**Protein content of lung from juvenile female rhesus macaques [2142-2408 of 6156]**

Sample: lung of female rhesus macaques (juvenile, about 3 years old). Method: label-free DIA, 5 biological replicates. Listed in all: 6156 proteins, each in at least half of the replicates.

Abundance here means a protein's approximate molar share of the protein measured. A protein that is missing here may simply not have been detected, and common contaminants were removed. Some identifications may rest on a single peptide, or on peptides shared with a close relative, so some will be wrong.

2142. G3BP1 Ras GTPase-activating protein-binding protein 1	19 ppm
2143. ADIPOQ Adiponectin, C1Q and collagen domain containing	19 ppm
2144. F6QED1	19 ppm
2145. SP100 SP100 nuclear antigen	19 ppm
2146. A0A0H4LFN4 Immunglobulin light chain variable region	19 ppm
2147. ECPAS Proteasome adapter and scaffold protein ECM29	18 ppm
2148. PRMT5 Protein arginine N-methyltransferase 5	18 ppm
2149. A0A1D5QEG7	18 ppm
2150. PRPF19 Pre-mRNA-processing factor 19	18 ppm
2151. H9YVE1	18 ppm
2152. PRXL2A Peroxiredoxin-like 2A	18 ppm
2153. DPY30 Protein dpy-30 homolog	18 ppm
2154. GBP1 Interferon-induced guanylate-binding protein 1	18 ppm
2155. H1-1 H1.1 linker histone, cluster member	18 ppm
2156. ATM Serine-protein kinase ATM	18 ppm
2157. A0A1D5QKS3	18 ppm
2158. A0A1D5QDL5	18 ppm
2159. PPP2R5A Serine/threonine-protein phosphatase 2A 56 kDa regulatory subunit	18 ppm
2160. COL6A5 Collagen alpha-5(VI) chain	18 ppm
2161. COBLL1 Cordon-bleu WH2 repeat protein like 1	18 ppm
2162. NDRG4 Protein NDRG4	18 ppm
2163. CORO7 Coronin	18 ppm
2164. A0A1D5Q9J4	18 ppm
2165. F7FKQ9	18 ppm
2166. SCRN2 Secernin-2	18 ppm
2167. HLA-DRB1 Major histocompatibility complex, class II, DR beta 1	18 ppm, found in 3 of 5
2168. ABCA8 ATP binding cassette subfamily A member 8	18 ppm
2169. PADI4 Peptidyl arginine deiminase 4	18 ppm
2170. EGK_06651 Arf-GAP with Rho-GAP domain, ANK repeat and PH domain-containing protein 1	18 ppm
2171. A0A1D5Q3F3	18 ppm
2172. CAD Carbamoyl-phosphate synthetase 2, aspartate transcarbamylase, and dihydroorotase	18 ppm
2173. MAPRE3 Microtubule-associated protein RP/EB family member 3	18 ppm
2174. SMURF1 HECT-type E3 ubiquitin transferase	18 ppm
2175. PSMF1 Proteasome inhibitor PI31 subunit	18 ppm
2176. MAFF MAF bZIP transcription factor F	18 ppm
2177. NHP2 H/ACA ribonucleoprotein complex subunit 2	18 ppm
2178. A0A1D5QJB5	18 ppm
2179. GPM6B Glycoprotein M6B	18 ppm
2180. SF3A1 Splicing factor 3A subunit 1	18 ppm
2181. A0A1D5R7H0	18 ppm
2182. PRPSAP2 Phosphoribosyl pyrophosphate synthase-associated protein 2	18 ppm
2183. COPS8 COP9 signalosome complex subunit 8	18 ppm
2184. MIA3 Transport and Golgi organization protein 1 homolog	18 ppm
2185. CDC5L Cell division cycle 5-like protein	18 ppm
2186. A8CZ27 Coagulation factor IX	18 ppm
2187. ACOT4 palmitoyl-CoA hydrolase	18 ppm
2188. F12 Coagulation factor XII	18 ppm
2189. CCDC6 Coiled-coil domain containing 6	18 ppm
2190. IDH3G Isocitrate dehydrogenase [NAD] subunit, mitochondrial	18 ppm
2191. EGK_03638 LIM zinc-binding domain-containing protein	18 ppm
2192. EGK_07642 Angiopoietin-1 receptor	18 ppm
2193. NES Nestin	18 ppm
2194. SERPINF1 Serpin family F member 1	18 ppm
2195. F6W1J6	18 ppm
2196. TXNRD2 thioredoxin-disulfide reductase (NADPH)	18 ppm
2197. CDA Cytidine deaminase	18 ppm
2198. EIF3M Eukaryotic translation initiation factor 3 subunit M	18 ppm
2199. EGK_17651 Pyruvate kinase	18 ppm
2200. CSK Tyrosine-protein kinase	18 ppm
2201. CHMP4C Charged multivesicular body protein 4C	18 ppm
2202. PPM1A Protein phosphatase 1A	18 ppm
2203. PPP4C Serine/threonine-protein phosphatase	18 ppm
2204. MRPL46 Large ribosomal subunit protein mL46	18 ppm
2205. DNAJA1 DnaJ homolog subfamily A member 1	18 ppm
2206. NDUFS2 NADH dehydrogenase [ubiquinone] iron-sulfur protein 2, mitochondrial	18 ppm
2207. F13A1 Coagulation factor XIII A chain	18 ppm
2208. NOX3 NADPH oxidase 3	18 ppm
2209. DNAJB1 DnaJ heat shock protein family (Hsp40) member B1	18 ppm
2210. YWHAG 14-3-3 protein gamma	18 ppm
2211. OSGEP N(6)-L-threonylcarbamoyladenine synthase	18 ppm
2212. drb MHC class II antigen	18 ppm, found in 3 of 5
2213. A0A1D5R5X7	18 ppm
2214. MRPS36 28S ribosomal protein S36, mitochondrial	18 ppm
2215. A0A1D5Q0P9	18 ppm
2216. EGK_17842 Protein unc-45 homolog A	18 ppm
2217. PSMD7 26S proteasome non-ATPase regulatory subunit 7	17 ppm
2218. TIAL1 Nucleolysin TIAR	17 ppm
2219. TOP2B DNA topoisomerase 2	17 ppm
2220. GCLM Glutamate--cysteine ligase regulatory subunit	17 ppm
2221. PLGRKT Plasminogen receptor with a C-terminal lysine	17 ppm
2222. PTCD2 Pentatricopeptide repeat-containing protein 2, mitochondrial	17 ppm
2223. BCLAF1 BCL2 associated transcription factor 1	17 ppm
2224. RAMP2 Receptor activity-modifying protein 2	17 ppm
2225. GNPDA1 Glucosamine-6-phosphate isomerase	17 ppm
2226. PREB Prolactin regulatory element-binding protein	17 ppm
2227. SYNM Synemin isoform A	17 ppm
2228. DDX19A RNA helicase	17 ppm
2229. A0A1D5Q3A6	17 ppm
2230. A0A1D5Q9F0	17 ppm
2231. F7CYX8	17 ppm
2232. EMC1 ER membrane protein complex subunit 1	17 ppm
2233. ND3 NADH-ubiquinone oxidoreductase chain 3	17 ppm
2234. PSMD12 26S proteasome non-ATPase regulatory subunit 12	17 ppm
2235. APP Amyloid-beta precursor protein	17 ppm
2236. A0A1D5R6T2	17 ppm
2237. A0A1D5Q443	17 ppm
2238. EGK_11856 Methylcrotonoyl-CoA carboxylase subunit alpha, mitochondrial	17 ppm
2239. PDE6D Retinal rod rhodopsin-sensitive cGMP 3',5'-cyclic phosphodiesterase subunit delta	17 ppm
2240. STX11 Syntaxin-11	17 ppm
2241. A0A1D5QLD3	17 ppm
2242. SORT1 Sortilin	17 ppm
2243. ND5 NADH-ubiquinone oxidoreductase chain 5	17 ppm
2244. A0A1D5QLD7	17 ppm
2245. F7CKN8	17 ppm
2246. F6SCE9	17 ppm
2247. UBQLN1 Ubiquilin 1	17 ppm
2248. GTF2A1 Ral transcription factor IIA subunit 1	17 ppm
2249. NMT1 Glycylpeptide N-tetradecanoyltransferase	17 ppm
2250. A0A1D5RJN2	17 ppm
2251. DNAJA3 DnaJ homolog subfamily A member 3, mitochondrial	17 ppm
2252. HIP1 Huntingtin-interacting protein 1	17 ppm
2253. MAGOH Mago homolog, exon junction complex subunit	17 ppm
2254. A0A1D5Q037 Platelet glycoprotein Ib beta chain	17 ppm
2255. F6XLX1	17 ppm
2256. A0A1D5QD90	17 ppm
2257. LRG1 Leucine rich alpha-2-glycoprotein 1	17 ppm
2258. MFSD10 Major facilitator superfamily domain-containing protein 10	17 ppm
2259. A0A1D5Q2L9	17 ppm
2260. CRMP1 Dihydropyrimidinase-related protein 1	17 ppm
2261. AIP peptidylprolyl isomerase	17 ppm
2262. ITGA2B Integrin alpha-IIb	17 ppm
2263. NQO1 NAD(P)H dehydrogenase [quinone] 1	17 ppm
2264. ARRB1 Beta-arrestin-1	17 ppm
2265. BCAT2 Branched-chain-amino-acid aminotransferase	17 ppm
2266. KLC4 Kinesin light chain	17 ppm
2267. PCNA DNA sliding clamp PCNA	17 ppm
2268. ITGA9 Integrin alpha-9	17 ppm
2269. WDR91 WD repeat-containing protein 91	17 ppm
2270. A0A1D5QEX4	17 ppm
2271. NPC1 NPC intracellular cholesterol transporter 1	17 ppm
2272. EGK_13495 Zinc finger protein 655	17 ppm
2273. CTBP1 C-terminal-binding protein 1	17 ppm
2274. F6UMF0	17 ppm
2275. IVD Isovaleryl-CoA dehydrogenase, mitochondrial	17 ppm
2276. EGK_14743 Anaphylatoxin-like domain-containing protein	17 ppm
2277. CTSC Dipeptidyl peptidase 1	17 ppm
2278. FCN3 Ficolin-3 isoform 1	17 ppm
2279. BCKDHB 3-methyl-2-oxobutanoate dehydrogenase (2-methylpropanoyl-transferring)	17 ppm
2280. NECTIN2 Nectin cell adhesion molecule 2	17 ppm
2281. STT3B Dolichyl-diphosphooligosaccharide--protein glycosyltransferase subunit STT3B	17 ppm
2282. PDGFRB Platelet-derived growth factor receptor beta	16 ppm
2283. PFN2 Profilin	16 ppm
2284. A0A1D5QD62	16 ppm
2285. NOP58 Nucleolar protein 58	16 ppm
2286. EGK_14548 Histone H2B	16 ppm
2287. ARHGEF26 Rho guanine nucleotide exchange factor 26	16 ppm
2288. PACSIN2 ADP ribosylation factor GTPase activating protein 3	16 ppm
2289. PTER N-acetyltaurine hydrolase	16 ppm
2290. UBA6 Ubiquitin-like modifier-activating enzyme 6	16 ppm
2291. A0A1D5QZR7	16 ppm, found in 4 of 5
2292. LYPLA2 palmitoyl-protein hydrolase	16 ppm
2293. A0A1D5QTJ0	16 ppm
2294. FNBP1L Formin-binding protein 1-like	16 ppm
2295. A0A1D5QL96	16 ppm
2296. FKBP9 peptidylprolyl isomerase	16 ppm
2297. F6ZLW0	16 ppm
2298. A0A1D5QWN5 Ig-like domain-containing protein	16 ppm, found in 3 of 5
2299. A0A1D5RHG2	16 ppm
2300. EGK_19348 Epiplakin	16 ppm
2301. EGK_18912 DNA-dependent protein kinase catalytic subunit	16 ppm
2302. SMC3 Structural maintenance of chromosomes protein	16 ppm
2303. GIT1 ARF GTPase-activating protein GIT1 isoform 2	16 ppm
2304. GLS glutaminase	16 ppm
2305. FAM98B Family with sequence similarity 98 member B	16 ppm
2306. CSTF2T Cleavage stimulation factor subunit 2 tau variant	16 ppm
2307. SREK1 Splicing regulatory glutamic acid and lysine rich protein 1	16 ppm
2308. PCNP PEST proteolytic signal-containing nuclear protein	16 ppm
2309. PCYT1A choline-phosphate cytidylyltransferase	16 ppm
2310. PPCS Phosphopantothenate--cysteine ligase	16 ppm
2311. PHEX Phosphate regulating endopeptidase X-linked	16 ppm
2312. EGK_20529 E3 ubiquitin-protein ligase HUWE1	16 ppm
2313. SYTL2 Synaptotagmin-like protein 2	16 ppm
2314. F7GVF3	16 ppm
2315. A0A1D5QKS0	16 ppm
2316. A0A1D5R2Y0	16 ppm
2317. STAT5A Signal transducer and activator of transcription	16 ppm
2318. PTK2 Focal adhesion kinase 1	16 ppm
2319. FN3KRP protein-ribulosamine 3-kinase	16 ppm
2320. STK4 Serine/threonine-protein kinase 4	16 ppm
2321. DUSP23 Dual specificity protein phosphatase 23	16 ppm
2322. F6S2N2	16 ppm
2323. EGK_03970 Acyl-CoA synthetase short-chain family member 3, mitochondrial	16 ppm
2324. A0A1D5Q7J2	16 ppm
2325. SGCE Epsilon-sarcoglycan	16 ppm
2326. SMTN Smoothelin	16 ppm
2327. F7EZU2	16 ppm
2328. A0A1D5Q808	16 ppm
2329. STAT6 Signal transducer and activator of transcription	16 ppm
2330. LOC706634 glutathione transferase	16 ppm
2331. F6PTV9	16 ppm
2332. F6VB85	16 ppm
2333. A0A1D5Q766	16 ppm
2334. SNRPA1 Small nuclear ribonucleoprotein polypeptide A'	16 ppm
2335. MLEC Malectin	16 ppm
2336. F7FA51	16 ppm
2337. BAG3 BAG family molecular chaperone regulator 3	16 ppm
2338. TFAM Transcription factor A, mitochondrial	16 ppm
2339. MX1 Interferon-induced GTP-binding protein Mx1	16 ppm
2340. SCRN1 Secernin-1 isoform a	16 ppm
2341. A0A1D5R6F9	16 ppm
2342. FHOD1 FH1/FH2 domain-containing protein 1	16 ppm
2343. SRSF4 Serine and arginine rich splicing factor 4	16 ppm
2344. A0A0H4LDP9 Immunglobulin light chain variable region	16 ppm
2345. RRAGC Ras-related GTP-binding protein	16 ppm
2346. A0A1D5R1D9	16 ppm
2347. NUCB1 Nucleobindin-1	16 ppm
2348. OXCT1 Succinyl-CoA:3-ketoacid-coenzyme A transferase	16 ppm
2349. EGK_02101 F-actin cross-linking protein	16 ppm
2350. NRP1 Neuropilin	16 ppm
2351. COL15A1 Collagen alpha-1(XV) chain	16 ppm
2352. TOMM40 Mitochondrial import receptor subunit TOM40 homolog	16 ppm
2353. WDR43 WD repeat-containing protein 43	16 ppm
2354. PPT1 Palmitoyl-protein thioesterase 1	16 ppm
2355. ELOC Elongin-C	16 ppm
2356. PLSCR4 Phospholipid scramblase	16 ppm
2357. SELENOF Selenoprotein F	16 ppm
2358. HDHD2 Haloacid dehalogenase-like hydrolase domain-containing protein 2	16 ppm
2359. SNX4 Sorting nexin-4	16 ppm
2360. NCF2 Neutrophil cytosol factor 2	16 ppm
2361. A0A1D5QMC0	16 ppm
2362. PTGFRN Prostaglandin F2 receptor negative regulator	16 ppm
2363. SH3KBP1 SH3 domain-containing kinase-binding protein 1	16 ppm
2364. A0A1D5QDL8	16 ppm
2365. CD200 OX-2 membrane glycoprotein	16 ppm
2366. Mamu-DPB1 MHC class II antigen	16 ppm
2367. PSMD3 26S proteasome non-ATPase regulatory subunit 3	16 ppm
2368. ATP6V1C1 V-type proton ATPase subunit C	16 ppm
2369. IK IK cytokine	15 ppm
2370. A0A1D5RFP2	15 ppm
2371. SERPINA6 Corticosteroid-binding globulin	15 ppm
2372. AP3S1 AP-3 complex subunit sigma-1	15 ppm
2373. VKORC1L1 vitamin-K-epoxide reductase (warfarin-sensitive)	15 ppm
2374. A0A1D5QTA7	15 ppm
2375. ABHD16A Phosphatidylserine lipase ABHD16A	15 ppm
2376. IFIT1 Interferon-induced protein with tetratricopeptide repeats 1 isoform 2	15 ppm, found in 4 of 5
2377. EGK_19482 Integrin alpha-8	15 ppm
2378. EGK_04242 Serine/threonine-protein kinase TAO3	15 ppm
2379. CCDC93 Coiled-coil domain-containing protein 93	15 ppm
2380. SRSF9 Serine/arginine-rich splicing factor 9	15 ppm
2381. CGGBP1 CGG triplet repeat-binding protein 1	15 ppm
2382. A0A1D5RGR6	15 ppm
2383. A0A1D5QBP3	15 ppm
2384. A0A1D5Q131	15 ppm
2385. RAB27A small monomeric GTPase	15 ppm
2386. A0A1D5RJS4	15 ppm
2387. A0A1D5RJA3	15 ppm
2388. LETM1 Mitochondrial proton/calcium exchanger protein	15 ppm
2389. PITHD1 PITH domain-containing protein 1	15 ppm
2390. CNRIP1 CB1 cannabinoid receptor-interacting protein 1	15 ppm
2391. EGK_16641 Protein FAM151B	15 ppm
2392. A0A1D5QUA2	15 ppm
2393. TUBA1B Tubulin alpha chain	15 ppm, found in 4 of 5
2394. B3GLCT Beta-1,3-glucosyltransferase	15 ppm
2395. A0A1D5Q1E8	15 ppm
2396. A0A1D5QW16	15 ppm
2397. TMED4 Transmembrane emp24 domain-containing protein 4	15 ppm
2398. KPNA6 Importin subunit alpha	15 ppm
2399. F6WZG6	15 ppm
2400. JAK2 Tyrosine-protein kinase	15 ppm
2401. A0A1D5QS34	15 ppm
2402. QPRT Nicotinate-nucleotide pyrophosphorylase [carboxylating]	15 ppm
2403. FBXO7 F-box only protein 7	15 ppm
2404. MAP3K20 Mitogen-activated protein kinase kinase kinase 20	15 ppm
2405. GSDMD Gasdermin D	15 ppm
2406. EIF2B1 Translation initiation factor eIF2B subunit alpha	15 ppm
2407. A0A1D5QAW8	15 ppm
2408. ACSL4 long-chain-fatty-acid--CoA ligase	15 ppm